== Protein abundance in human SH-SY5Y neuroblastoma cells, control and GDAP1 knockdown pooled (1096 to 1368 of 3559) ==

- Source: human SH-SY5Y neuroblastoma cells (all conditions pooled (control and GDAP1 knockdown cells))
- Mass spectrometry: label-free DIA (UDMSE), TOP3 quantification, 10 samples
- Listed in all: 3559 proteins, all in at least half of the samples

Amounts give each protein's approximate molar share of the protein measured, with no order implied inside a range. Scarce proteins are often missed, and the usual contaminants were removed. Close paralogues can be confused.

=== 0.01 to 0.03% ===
- ABCA13
- ACADVL
- ACAT2
- ACSL3
- ACTBL2
- ACTL6A
- ADD1
- AFG3L2
- AGK
- AHNAK
- AIFM1
- AK2
- ALDH18A1
- ANKRD30B
- AP1B1
- APRT
- ARHGAP1
- ASNS
- ATAD1
- ATAD5
- ATOX1
- ATP5MF
- ATP6V1D
- ATP6V1G1
- ATP6V1H
- BAX
- BAZ1B
- BLMH
- BZW1
- C2CD3
- CAPNS1
- CARS1
- CBR3
- CCDC178
- CCDC18
- CCT6B
- CEBPZ
- CEP152
- CEP170
- CFAP20
- CFAP210
- CHD4
- CHORDC1
- CISD2
- CKAP5
- CNP
- CNTRL
- COL6A6
- COPS2
- COPS3
- COPS7B
- COPS8
- COPZ1
- CPNE1
- CPSF6
- CTSA
- CTSB
- CYB5A
- DAPK1
- DCAF7
- DDX19B
- DDX23
- DDX39A
- DDX46
- DECR1
- DENR
- DHRS7
- DLAT
- DNAH1
- DNAH14
- DNAH2
- DNAH7
- DOCK3
- DOCK7
- DPM1
- DPYSL4
- EHD4
- EIF2AK2
- EIF3H
- EIF4G2
- EIF5B
- ELOC
- EMD
- EPPK1
- EVPL
- EXOSC1
- FADS2
- FAM162A
- FDPS
- FLOT2
- FUBP3
- FXR1
- G3BP2
- GAP43
- GCN1
- GCSH
- GET3
- GIGYF2
- GLB1
- GLS
- GNAI2
- GNAO1
- GNG2
- GOLGA3
- GOLGB1
- GRB2
- GRSF1
- GSDME
- H2BC14
- HDGFL2
- HDLBP
- HECTD1
- HERC2
- HIBADH
- HINT1
- HK2
- HSP90AB2P
- HSPA4L
- HSPBP1
- HUWE1
- IFT172
- IFT25
- IPO4
- JADE1
- KDELR1
- KMT2D
- KPNA3
- KRT19
- LAMP1
- LASP1
- LIMK2
- LSM8
- LUZP1
- M6PR
- MACROD1
- MACROH2A2
- MAD2L1
- MAGI3
- MAP2
- MAP4
- MLEC
- MRPL12
- MRPL40
- MRTO4
- MSN
- MTX2
- MUC16
- MYEF2
- MYO1A
- NAA10
- NAA50
- NAV1
- NBEA
- NDUFS1
- NDUFS2
- NDUFV2
- NEBL
- NEFL
- NHERF1
- NIT2
- NMT1
- NNT
- NOS3
- NRDC
- NUDCD1
- NUDCD3
- NUDT21
- NUP205
- NUP93
- OPA1
- OXCT1
- PAPSS1
- PCMT1
- PCOLCE
- PDCD5
- PFDN6
- PFKL
- PGK2
- PGLS
- PHF5A
- PIR
- PITPNB
- PLD3
- PLIN3
- PLS3
- PMVK
- PNP
- POTEJ
- PPA2
- PPM1E
- PPME1
- PPT1
- PRPF40A
- PRPS2
- PSMB2
- PSMD14
- PTPA
- PTRH2
- PYCR2
- PYM1
- QPRT
- RAB14
- RAB3A
- RBM12B
- RBM25
- RHOC
- RILP
- RPL26
- RPL26L1
- RPL37
- RPS15A
- RPS27L
- RYR1
- SAFB2
- SART1
- SCAND3
- SCP2
- SDF4
- SDHA
- SFXN3
- SHROOM2
- SIX6OS1
- SLC25A24
- SLC25A4
- SLC3A2
- SMC1A
- SMC2
- SMU1
- SNX3
- SNX6
- SPCS1
- SRCAP
- SRI
- SRM
- SRP54
- SRRM1
- SRSF10
- SSR4
- STARD9
- STAT1
- STRA6
- SUCLG1
- SZT2
- TCEA1
- TES
- TEX15
- TFG
- THOP1
- TMED10
- TMED7
- TNPO3
- TPD52L2
- TPM1
- TRA2A
- TRMT10C
- TSNAX
- TUBA8
- TUBB8
- TWF2
- TXLNA
- U2AF1
- UBA3
- UBE2O
- UBQLN2
- UCHL5
- VPS26A
- VPS29
- VPS50
- VTA1
- WBP2
- WDFY3
- ZNF318
- ZRANB2